# Trypanosoma cruzi C4B63_54g62, Putative proteasome activator protein pa26

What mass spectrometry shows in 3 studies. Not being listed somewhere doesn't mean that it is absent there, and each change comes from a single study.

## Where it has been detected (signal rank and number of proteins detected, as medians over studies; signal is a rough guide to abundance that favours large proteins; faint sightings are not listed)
trypomastigotes — no. 370 of 2300 (1 study)
cultured cells — no. 460 of 3200 (1 study)
cultured cells (Trypanosoma cruzi with Rattus norvegicus) — no. 700 of 3100 (1 study)

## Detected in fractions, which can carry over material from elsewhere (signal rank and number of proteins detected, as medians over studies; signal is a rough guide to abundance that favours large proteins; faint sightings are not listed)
cultured cells, soluble fraction — no. 270 of 2000 (1 study)

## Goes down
amastigotes vs epimastigotes, in Trypanosoma cruzi Sylvio X10 amastigotes purified from infected H9-C2 cardiomyocyte cultures vs Trypanosoma cruzi Sylvio X10 epimastigotes from axenic culture: 1.4× (n=4)